## Glycine max SODB, Superoxide dismutase [Fe], chloroplastic

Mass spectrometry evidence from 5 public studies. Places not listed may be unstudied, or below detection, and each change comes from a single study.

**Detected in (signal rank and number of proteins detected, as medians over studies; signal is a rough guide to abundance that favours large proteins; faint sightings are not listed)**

- tofu; no. 350 of 1300 (1 study)
- seed; no. 580 of 3500 (1 study)
- alternative protein food; no. 730 of 4300 (1 study)
- leaf; no. 650 of 1800 (2 studies, 110 to 1200)
- miso (microbial community with Glycine max); no. 590 of 1200 (1 study)